## Homo sapiens RAB26 (Ras-related protein Rab-26)

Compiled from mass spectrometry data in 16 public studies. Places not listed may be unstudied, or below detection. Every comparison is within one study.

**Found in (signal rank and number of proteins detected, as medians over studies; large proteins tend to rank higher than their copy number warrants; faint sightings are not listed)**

Merkel cell carcinoma xenograft tumor (Homo sapiens with Mus musculus) — #2900 of 11000 (1 study)
pancreatic islets — #2400 of 6900 (1 study)
D283 Med cells — #4300 of 9600 (1 study)
prefrontal cortex — #5800 of 8500 (1 study)

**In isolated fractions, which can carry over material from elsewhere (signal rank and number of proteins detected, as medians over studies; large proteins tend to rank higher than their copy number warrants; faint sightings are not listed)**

A549 cells, late endosomes (Homo sapiens with Influenza A virus) — #1600 of 7200 (1 study)

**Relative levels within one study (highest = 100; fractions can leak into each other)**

HCC1419 cells 100, T47D cells 45, MCF7 cells 26, MDA-MB-157 cells 20, down to HCC1143 cells 8
SUP-B15 cells 100, RCH-ACV cells 82, SEM cells 78, COG-LL-355h cells 75, down to ALL-SIL cells 13

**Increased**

14 days on 3D PDMS scaffolds vs day 0 [CD34-positive hematopoietic stem cells from mobilized peripheral blood of healthy donors, expanded in vitro]: 4.5-fold (n=4)
day 1 vs day 0 of neuronal differentiation [H9 human embryonic stem cells differentiating into induced neurons by NGN2 induction]: 16-fold (n=2)
day 2 vs day 0 of neuronal differentiation [H9 human embryonic stem cells differentiating into induced neurons by NGN2 induction]: 50-fold (n=2)
day 4 vs day 0 of neuronal differentiation [H9 human embryonic stem cells differentiating into induced neurons by NGN2 induction]: 13-fold (n=2)
day 6 vs day 0 of neuronal differentiation [H9 human embryonic stem cells differentiating into induced neurons by NGN2 induction]: 10-fold (n=2); this study has 3 more such comparisons
day 7 of neuronal induction vs undifferentiated iPSCs [human iPSC-derived cells carrying doxycycline-inducible NGN2, cultured feeder-free]: quantified only in Day 7 neurons (n=3)
day 14 of neuronal induction vs undifferentiated iPSCs [human iPSC-derived cells carrying doxycycline-inducible NGN2, cultured feeder-free]: quantified only in Day 14 neurons (n=3)
LNCaP prostate cancer cells vs benign RWPE-1 cells, both in MEM [human LNCaP prostate cancer cells vs human RWPE-1 benign prostate epithelial cells]: quantified only in LNCaP (n=3)
10 nM R1881 vs ethanol vehicle [human LNCaP cells grown in charcoal-stripped serum medium]: 2.2-fold (n=3)
RMC-7977 (168 h) vs DMSO [human PANC-1 pancreatic cancer cells]: 2-fold (n=3)

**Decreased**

CB039 (24 h) vs DMSO [human HCT-116 colon cancer cells]: 2-fold (n=4)
iPSC 201B7 vs parental dermal fibroblasts [human induced pluripotent stem cells 201B7 vs human dermal fibroblasts HDF1388 in culture]: quantified only in Fibroblasts (n=3)
compound T (48 h) vs DMSO [human LNCaP cells]: 1.6-fold (n=3)
IFN-γ (24 h) vs no IFN-γ, both with PTP4A1 siRNA [human NCI-H1944 lung adenocarcinoma cells]: 1.6-fold (n=3)
IFN-γ (48 h) vs no IFN-γ, both with PTP4A1 siRNA [human NCI-H1944 lung adenocarcinoma cells]: 1.6-fold (n=3)

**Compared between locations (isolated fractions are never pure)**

islets vs exocrine tissue, non-pregnant [Homo sapiens]: 3.9-fold higher (n=6)